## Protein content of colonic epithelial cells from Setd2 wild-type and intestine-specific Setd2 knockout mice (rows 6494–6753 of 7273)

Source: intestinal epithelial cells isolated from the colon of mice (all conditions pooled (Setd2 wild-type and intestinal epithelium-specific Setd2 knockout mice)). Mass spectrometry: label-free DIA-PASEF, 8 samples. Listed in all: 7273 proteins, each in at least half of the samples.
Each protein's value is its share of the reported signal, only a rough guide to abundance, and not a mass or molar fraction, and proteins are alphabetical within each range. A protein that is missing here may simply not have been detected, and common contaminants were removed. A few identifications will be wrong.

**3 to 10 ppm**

| gene | accession | name |
| --- | --- | --- |
| 2410002F23Rik | Q3TE80 | RIKEN cDNA 2410002F23 gene |
| Aagab | Q8R2R3 | Alpha- and gamma-adaptin-binding protein p34 |
| Ablim2 | Q8BL65 | Actin-binding LIM protein 2 |
| Adat3 | Q6PAT0 | Probable inactive tRNA-specific adenosine deaminase-like protein 3 |
| Aff4 | Q9ESC8 | AF4/FMR2 family member 4 |
| Apcs | P12246 | Serum amyloid P-component |
| Aqp11 | Q8BHH1 | Aquaporin-11 |
| Atp23 | Q9CWQ3 | Mitochondrial inner membrane protease ATP23 homolog |
| Atpsckmt | Q9D1Z3 | ATP synthase subunit C lysine N-methyltransferase |
| B4galt3 | Q91YY2 | Beta-1,4-galactosyltransferase 3 |
| Bag2 | Q91YN9 | BAG family molecular chaperone regulator 2 |
| Bnip3l | Q9Z2F7 | BCL2/adenovirus E1B 19 kDa protein-interacting protein 3-like |
| Brpf3 | B2KF05 | Bromodomain and PHD finger-containing protein 3 |
| Bud23 | Q9CY21 | 18S rRNA (guanine-N(7))-methyltransferase |
| Cacul1 | Q8R0X2 | CDK2-associated and cullin domain-containing protein 1 |
| Ccdc97 | Q9DBT3 | Coiled-coil domain-containing protein 97 |
| Cd200 | O54901 | OX-2 membrane glycoprotein |
| Cdc26 | Q99JP4 | Anaphase-promoting complex subunit CDC26 |
| Cdc42ep1 | Q91W92 | Cdc42 effector protein 1 |
| Cdca7 | Q9D0M2 | Cell division cycle-associated protein 7 |
| Cdca8 | Q8BHX3 | Borealin |
| Cdk5rap1 | Q8BTW8 | Mitochondrial tRNA methylthiotransferase CDK5RAP1 |
| Cdk5rap2 | Q8K389 | CDK5 regulatory subunit-associated protein 2 |
| Cgnl1 | Q6AW69 | Cingulin-like protein 1 |
| Chaf1a | Q9QWF0 | Chromatin assembly factor 1 subunit A |
| Cks2 | P56390 | Cyclin-dependent kinases regulatory subunit 2 |
| Clec16a | Q80U30 | Protein CLEC16A |
| Cnot4 | Q8BT14 | CCR4-NOT transcription complex subunit 4 |
| Coq10b | Q3THF9 | Coenzyme Q-binding protein COQ10 homolog B, mitochondrial |
| Creld1 | Q91XD7 | Protein disulfide isomerase Creld1 |
| Csnk1g1 | Q8BTH8 | Casein kinase I isoform gamma-1 |
| Csnk1g2 | Q8BVP5 | Casein kinase I isoform gamma-2 |
| Cspg4 | Q8VHY0 | Chondroitin sulfate proteoglycan 4 |
| Ctc1 | Q5SUQ9 | CST complex subunit CTC1 |
| Dennd2b | Q924W7 | DENN domain-containing protein 2B |
| Desi2 | Q9D291 | Deubiquitinase DESI2 |
| Dgke | Q9R1C6 | Diacylglycerol kinase epsilon |
| Dhdds | Q99KU1 | Dehydrodolichyl diphosphate synthase complex subunit Dhdds |
| Dhx34 | Q9DBV3 | Probable ATP-dependent RNA helicase DHX34 |
| Dipk1a | Q9D6I7 | Divergent protein kinase domain 1A |
| Dmxl1 | Q6PNC0 | DmX-like protein 1 |
| Dnaaf5 | B9EJR8 | Dynein axonemal assembly factor 5 |
| Dnah10 | D3YYQ8 | Dynein, axonemal, heavy chain 10 |
| Dnajc21 | E9Q8D0 | DnaJ homolog subfamily C member 21 |
| Dnajc22 | Q8CHS2 | DnaJ homolog subfamily C member 22 |
| Dnlz | Q9D113 | DNL-type zinc finger protein |
| Drosha | Q5HZJ0 | Ribonuclease 3 |
| Epn2 | Q8CHU3 | Epsin-2 |
| Eri3 | Q8C460 | ERI1 exoribonuclease 3 |
| Esf1 | Q3V1V3 | ESF1 homolog |
| Etfrf1 | Q91V16 | Electron transfer flavoprotein regulatory factor 1 |
| Exph5 | Q0VAV2 | Exophilin-5 |
| Fbxo11 | Q7TPD1 | F-box only protein 11 |
| Fitm2 | P59266 | Acyl-coenzyme A diphosphatase FITM2 |
| Fmo1 | P50285 | Flavin-containing monooxygenase 1 |
| Fntb | Q8K2I1 | Protein farnesyltransferase subunit beta |
| Frmd4b | Q920B0 | FERM domain-containing protein 4B |
| Gbp6 | A0A0G2JDV3 | Guanylate-binding protein 6 |
| Gdap2 | Q9DBL2 | Ganglioside-induced differentiation-associated protein 2 |
| Gmip | Q6PGG2 | GEM-interacting protein |
| Gnptab | Q69ZN6 | N-acetylglucosamine-1-phosphotransferase subunits alpha/beta |
| Gramd1b | Q80TI0 | Protein Aster-B |
| Gstm7 | Q80W21 | Glutathione S-transferase Mu 7 |
| Gtf3c6 | Q9D8P7 | General transcription factor 3C polypeptide 6 |
| Haus4 | Q8BFT2 | HAUS augmin-like complex subunit 4 |
| Hcfc2 | Q9D968 | Host cell factor 2 |
| Hirip3 | Q8BLH7 | HIRA-interacting protein 3 |
| Homer1 | Q9Z2Y3 | Homer protein homolog 1 |
| Hsd3b7 | Q9EQC1 | 3 beta-hydroxysteroid dehydrogenase type 7 |
| Igdcc4 | Q9EQS9 | Immunoglobulin superfamily DCC subclass member 4 |
| Ighv1-18 | A0A075B5U4 |  |
| Igsf8 | Q8R366 | Immunoglobulin superfamily member 8 |
| Ilrun | Q3TT38 | Protein ILRUN |
| Isg20 | Q9JL16 | Interferon-stimulated gene 20 kDa protein |
| Itga5 | P11688 | Integrin alpha-5 |
| Itga7 | Q61738 | Integrin alpha-7 |
| Itgam | P05555 | Integrin alpha-M |
| Itih1 | Q61702 | Inter-alpha-trypsin inhibitor heavy chain H1 |
| Itih3 | Q61704 | Inter-alpha-trypsin inhibitor heavy chain H3 |
| Kank2 | Q8BX02 | KN motif and ankyrin repeat domain-containing protein 2 |
| Kcnk5 | Q9JK62 | Potassium channel TASK2 |
| Kdm4b | Q91VY5 | Lysine-specific demethylase 4B |
| Kif3a | P28741 | Kinesin-like protein KIF3A |
| Kifap3 | P70188 | Kinesin-associated protein 3 |
| Llph | Q9D945 | Protein LLP homolog |
| Lyz1 | P17897 | Lysozyme C-1 |
| Madd | Q80U28 | MAP kinase-activating death domain protein |
| Map2k7 | Q8CE90 | Dual specificity mitogen-activated protein kinase kinase 7 |
| Mblac2 | Q8BL86 | Acyl-coenzyme A thioesterase MBLAC2 |
| Mbp | P04370 | Myelin basic protein |
| Med31 | Q9CXU1 | Mediator of RNA polymerase II transcription subunit 31 |
| Mertk | Q60805 | Tyrosine-protein kinase Mer |
| Mgrn1 | Q9D074 | E3 ubiquitin-protein ligase MGRN1 |
| Mon1a | Q6PDG8 | Vacuolar fusion protein MON1 homolog A |
| Mroh1 | E0CZ22 | Maestro heat-like repeat-containing protein family member 1 |
| Mtfr1 | Q99MB2 | Mitochondrial fission regulator 1 |
| Mtmr10 | Q7TPM9 | Myotubularin-related protein 10 |
| Mtrfr | Q80VP5 | Mitochondrial translation release factor in rescue |
| Naa16 | Q9DBB4 | N-alpha-acetyltransferase 16, NatA auxiliary subunit |
| Nectin1 | Q9JKF6 | Nectin-1 |
| Ngrn | Q99KS2 | Neugrin |
| Noxo1 | Q8VCM2 | NADPH oxidase organizer 1 |
| Nr5a2 | P45448 | Nuclear receptor subfamily 5 group A member 2 |
| Nsd1 | O88491 | Histone-lysine N-methyltransferase, H3 lysine-36 specific |
| Nsmce1 | Q9D720 | Non-structural maintenance of chromosomes element 1 homolog |
| Ntan1 | Q64311 | Protein N-terminal asparagine amidohydrolase |
| Nusap1 | Q9ERH4 | Nucleolar and spindle-associated protein 1 |
| Ogn | Q62000 | Mimecan |
| Osgepl1 | Q6PEB4 | tRNA N6-adenosine threonylcarbamoyltransferase, mitochondrial |
| Pank4 | Q80YV4 | 4'-phosphopantetheine phosphatase |
| Pbk | Q9JJ78 | Lymphokine-activated killer T-cell-originated protein kinase |
| Pcif1 | P59114 | mRNA (2'-O-methyladenosine-N(6)-)-methyltransferase |
| Pea15 | Q62048 | Astrocytic phosphoprotein PEA-15 |
| Peds1 | Q99LQ7 | Plasmanylethanolamine desaturase 1 |
| Pex12 | Q8VC48 | Peroxisome assembly protein 12 |
| Pex2 | P55098 | Peroxisome biogenesis factor 2 |
| Pgm2l1 | Q8CAA7 | Glucose 1,6-bisphosphate synthase |
| Phf8 | Q80TJ7 | Histone lysine demethylase PHF8 |
| Phrf1 | A6H619 | PHD and RING finger domain-containing protein 1 |
| Pi4kb | Q8BKC8 | Phosphatidylinositol 4-kinase beta |
| Pipox | Q9D826 | Peroxisomal sarcosine oxidase |
| Pla2g12b | Q99P27 | Group XIIB secretory phospholipase A2-like protein |
| Plcg1 | Q62077 | 1-phosphatidylinositol 4,5-bisphosphate phosphodiesterase gamma-1 |
| Plpp1 | Q61469 | Phospholipid phosphatase 1 |
| Pmm1 | O35621 | Phosphomannomutase 1 |
| Ppp2r5b | Q6PD28 | Serine/threonine-protein phosphatase 2A 56 kDa regulatory subunit beta isoform |
| Ppp6r2 | Q8R3Q2 | Serine/threonine-protein phosphatase 6 regulatory subunit 2 |
| Prag1 | Q571I4 | Inactive tyrosine-protein kinase PRAG1 |
| Prim2 | P33610 | DNA primase large subunit |
| Prkag2 | Q91WG5 | 5'-AMP-activated protein kinase subunit gamma-2 |
| Prkcz | Q02956 | Protein kinase C zeta type |
| Prpf39 | Q8K2Z2 | Pre-mRNA-processing factor 39 |
| Prr14 | Q7TPN9 | Proline-rich protein 14 |
| Ptprd | Q64487 | Receptor-type tyrosine-protein phosphatase delta |
| Ptpre | P49446 | Receptor-type tyrosine-protein phosphatase epsilon |
| Q8R092 | Q8R092 | Protein C1orf43 homolog |
| Q8WUR0 | Q8WUR0 | Protein C19orf12 homolog |
| Rab31 | Q921E2 | Ras-related protein Rab-31 |
| Rai1 | Q61818 | Retinoic acid-induced protein 1 |
| Ralgapa1 | Q6GYP7 | Ral GTPase-activating protein subunit alpha-1 |
| Rap2b | P61226 | Ras-related protein Rap-2b |
| Rbl2 | Q64700 | Retinoblastoma-like protein 2 |
| Rcbtb1 | Q6NXM2 | RCC1 and BTB domain-containing protein 1 |
| Recql | Q9Z129 | ATP-dependent DNA helicase Q1 |
| Reps1 | O54916 | RalBP1-associated Eps domain-containing protein 1 |
| Retn | Q99P87 | Resistin |
| Rlim | Q9WTV7 | E3 ubiquitin-protein ligase RLIM |
| Rnf6 | Q9DBU5 | E3 ubiquitin-protein ligase RNF6 |
| Rpusd2 | Q149F1 | Pseudouridylate synthase RPUSD2 |
| Rsbn1l | D3Z0K6 | Round spermatid basic protein 1-like |
| Rtf2 | Q99K95 | Replication termination factor 2 |
| Rusc1 | Q8BG26 | AP-4 complex accessory subunit RUSC1 |
| Rwdd1 | Q9CQK7 | RWD domain-containing protein 1 |
| Rxrb | P28704 | Retinoic acid receptor RXR-beta |
| Scgn | Q91WD9 | Secretagogin |
| Sdhaf4 | Q8BTE0 | Succinate dehydrogenase assembly factor 4, mitochondrial |
| Selenop | P70274 | Selenoprotein P |
| Sidt1 | Q6AXF6 | SID1 transmembrane family member 1 |
| Slc41a2 | Q8BYR8 | Solute carrier family 41 member 2 |
| Sox13 | Q04891 | Transcription factor SOX-13 |
| Sppl3 | Q9CUS9 | Signal peptide peptidase-like 3 |
| Ssh2 | Q5SW75 | Protein phosphatase Slingshot homolog 2 |
| Tada3 | Q8R0L9 | Transcriptional adapter 3 |
| Taf2 | Q8C176 | Transcription initiation factor TFIID subunit 2 |
| Tanc1 | Q0VGY8 | Protein TANC1 |
| Tbc1d1 | Q60949 | TBC1 domain family member 1 |
| Tbc1d2b | Q3U0J8 | TBC1 domain family member 2B |
| TCAIM | Q66JZ4 | T-cell activation inhibitor, mitochondrial |
| Tfb2m | Q3TL26 | Dimethyladenosine transferase 2, mitochondrial |
| Tfdp1 | Q08639 | Transcription factor Dp-1 |
| Tifa | Q793I8 | TRAF-interacting protein with FHA domain-containing protein A |
| Tm6sf2 | Q8R1J1 | Transmembrane 6 superfamily member 2 |
| Tns2 | Q8CGB6 | Tensin-2 |
| Trim27 | Q62158 | Zinc finger protein RFP |
| Trim65 | Q8BFW4 | E3 ubiquitin-protein ligase TRIM65 |
| Trio | Q0KL02 | Triple functional domain protein |
| Tsku | Q8CBR6 | Tsukushi |
| Ube3b | Q9ES34 | Ubiquitin-protein ligase E3B |
| Ubr7 | Q8BU04 | Putative E3 ubiquitin-protein ligase UBR7 |
| Ucp2 | P70406 | Dicarboxylate carrier UCP2 |
| Ugt2b36 | Q3UEP4 | UDP-glucuronosyltransferase |
| Ung | P97931 | Uracil-DNA glycosylase |
| Unk | Q8BL48 | RING finger protein unkempt homolog |
| Upk3b | Q80YF6 | Uroplakin-3b |
| Vezt | Q3ZK22 | Vezatin |
| Vgll4 | Q80V24 | Transcription cofactor vestigial-like protein 4 |
| Vps13b | Q80TY5 | Intermembrane lipid transfer protein VPS13B |
| Vps37b | Q8R0J7 | Vacuolar protein sorting-associated protein 37B |
| Wdr76 | A6PWY4 | WD repeat-containing protein 76 |
| Wrap53 | Q8VC51 | Telomerase Cajal body protein 1 |
| Wwc1 | Q5SXA9 | Protein KIBRA |
| Xpnpep2 | B1AVD1 | Xaa-Pro aminopeptidase 2 |
| Xpo6 | Q924Z6 | Exportin-6 |
| Zcchc9 | Q8R1J3 | Zinc finger CCHC domain-containing protein 9 |
| Zdhhc15 | Q8BGJ0 | Palmitoyltransferase ZDHHC15 |
| Zfand3 | Q497H0 | AN1-type zinc finger protein 3 |
| Zfp869 | Q9DC47 | Zinc finger protein 869 |
| Znf131 | Q8K3J5 | Zinc finger protein 131 |
| Znf583 | Q3V080 | Zinc finger protein 583 |
| Znf609 | Q8BZ47 | Zinc finger protein 609 |
| Znhit2 | Q9QY66 | Zinc finger HIT domain-containing protein 2 |

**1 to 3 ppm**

| gene | accession | protein |
| --- | --- | --- |
| Adamdec1 | Q9R0X2 | ADAM DEC1 |
| Anapc11 | Q9CPX9 | Anaphase-promoting complex subunit 11 |
| Ankrd52 | Q8BTI7 | Serine/threonine-protein phosphatase 6 regulatory ankyrin repeat subunit C |
| Arl6ip6 | Q8BH07 | ADP-ribosylation factor-like protein 6-interacting protein 6 |
| Arnt | P53762 | Aryl hydrocarbon receptor nuclear translocator |
| Bloc1s4 | Q8VED2 | Biogenesis of lysosome-related organelles complex 1 subunit 4 |
| C4b | P01029 | Complement C4-B |
| Ccdc91 | Q9D8L5 | Coiled-coil domain-containing protein 91 |
| Chuk | Q60680 | Inhibitor of nuclear factor kappa-B kinase subunit alpha |
| Cntrob | Q8CB62 | Centrobin |
| Ctif | Q6PEE2 | CBP80/20-dependent translation initiation factor |
| Cyp2f2 | P33267 | Cytochrome P450 2F2 |
| Dhx33 | Q80VY9 | ATP-dependent RNA helicase DHX33 |
| Ercc6l | Q8BHK9 | DNA excision repair protein ERCC-6-like |
| Ess2 | O70279 | Splicing factor ESS-2 homolog |
| Evl | P70429 | Ena/VASP-like protein |
| Eya3 | P97480 | Protein phosphatase EYA3 |
| Gbe1 | Q9D6Y9 | 1,4-alpha-glucan-branching enzyme |
| Gm5431 | Q5NCB3 | Predicted gene 5431 |
| Gpn1 | Q8VCE2 | GPN-loop GTPase 1 |
| Haus7 | Q8BKT8 | HAUS augmin-like complex subunit 7 |
| Hyal2 | O35632 | Hyaluronidase-2 |
| Knop1 | Q9Z2Q2 | Lysine-rich nucleolar protein 1 |
| Marveld3 | Q9D956 | MARVEL domain-containing protein 3 |
| Mcoln1 | Q99J21 | Mucolipin-1 |
| Melk | Q61846 | Maternal embryonic leucine zipper kinase |
| Mfsd14b | Q8CIA9 | Hippocampus abundant transcript-like protein 1 |
| N4bp2l2 | Q8JZS6 | NEDD4-binding protein 2-like 2 |
| Nacc2 | Q9DCM7 | Nucleus accumbens-associated protein 2 |
| Nedd9 | O35177 | Enhancer of filamentation 1 |
| Nme7 | Q9QXL8 | Nucleoside diphosphate kinase homolog 7 |
| Nrp2 | O35375 | Neuropilin-2 |
| Orc2 | Q60862 | Origin recognition complex subunit 2 |
| P18528 | P18528 | Ig heavy chain V region 6.96 |
| Pias4 | Q9JM05 | E3 SUMO-protein ligase PIAS4 |
| Polg2 | Q9QZM2 | DNA polymerase subunit gamma-2 |
| Prelp | Q9JK53 | Prolargin |
| Prmt3 | Q922H1 | Protein arginine N-methyltransferase 3 |
| Rabggtb | P53612 | Geranylgeranyl transferase type-2 subunit beta |
| Ralgps2 | Q9ERD6 | Ras-specific guanine nucleotide-releasing factor RalGPS2 |
| Rb1cc1 | Q9ESK9 | RB1-inducible coiled-coil protein 1 |
| Rbck1 | Q9WUB0 | RanBP-type and C3HC4-type zinc finger-containing protein 1 |
| Riok2 | Q9CQS5 | Serine/threonine-protein kinase RIO2 |
| Rnf181 | Q9CY62 | E3 ubiquitin-protein ligase RNF181 |
| Rtkn | Q8C6B2 | Rhotekin |
| Sash1 | P59808 | SAM and SH3 domain-containing protein 1 |
| Snx16 | Q8C080 | Sorting nexin-16 |
| Srfbp1 | Q9CZ91 | Serum response factor-binding protein 1 |
| St6galnac4 | Q9R2B6 | Alpha-N-acetyl-neuraminyl-2,3-beta-galactosyl-1,3-N-acetyl-galactosaminide alpha-2,6-sialyltransferase |
| Stk17b | Q8BG48 | Serine/threonine-protein kinase 17B |
| Tcf12 | Q61286 | Transcription factor 12 |
| Tdp2 | Q9JJX7 | Tyrosyl-DNA phosphodiesterase 2 |
| Tet3 | Q8BG87 | Methylcytosine dioxygenase TET3 |
| Tle4 | Q62441 | Transducin-like enhancer protein 4 |
| Trim15 | G3UY57 | Tripartite motif-containing 15 |
| Tsen54 | Q8C2A2 | tRNA-splicing endonuclease subunit Sen54 |
| Wdtc1 | Q80ZK9 | WD and tetratricopeptide repeats protein 1 |
| Zmym4 | A2A791 | Zinc finger MYM-type protein 4 |
| Zrsr2 | Q62377 | U2 small nuclear ribonucleoprotein auxiliary factor 35 kDa subunit-related protein 2 |